**Pseudomonas aeruginosa PA5005 Probable carbamoyl transferase**

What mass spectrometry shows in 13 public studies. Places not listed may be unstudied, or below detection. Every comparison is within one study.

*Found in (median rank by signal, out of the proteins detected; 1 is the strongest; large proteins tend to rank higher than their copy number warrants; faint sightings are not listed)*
  intracellular in epithelial cells (Pseudomonas aeruginosa with Homo sapiens) | no. 310 of 4200 (1 study)
  cultured cells (Pseudomonas aeruginosa with Pseudomonas phage phiKZ) | no. 270 of 3000 (2 studies, 240 to 310)
  cultured cells (Pseudomonas aeruginosa with Pseudomonas phage WCHPA-P1) | no. 400 of 3400 (1 study)
  cultured cells | no. 390 of 2800 (9 studies, middle half 330 to 710)

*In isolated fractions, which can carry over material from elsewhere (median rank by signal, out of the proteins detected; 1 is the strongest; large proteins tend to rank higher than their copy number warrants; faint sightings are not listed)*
  cultured cells, soluble fraction | no. 290 of 2200 (1 study)
  cultured cells, extracellular vesicles | no. 500 of 1800 (1 study)

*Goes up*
  carbenicillin (4 h) vs untreated 4 h control — Pseudomonas aeruginosa clinical isolate LESB58 grown in cation-adjusted Mueller-Hinton broth — 1.7× (n=4)
  oxaborole-resistant mutant 5 vs wild type — Pseudomonas aeruginosa cultured in LB medium to early stationary phase — 1.9× (n=4)
  oxaborole-resistant mutant 7 vs wild type — Pseudomonas aeruginosa cultured in LB medium to early stationary phase — 2× (n=4)
  oxaborole-resistant mutant 10 vs wild type — Pseudomonas aeruginosa cultured in LB medium to early stationary phase — 2.4× (n=4)
  oxaborole-resistant mutant 11 vs wild type — Pseudomonas aeruginosa cultured in LB medium to early stationary phase — 2.5× (n=4)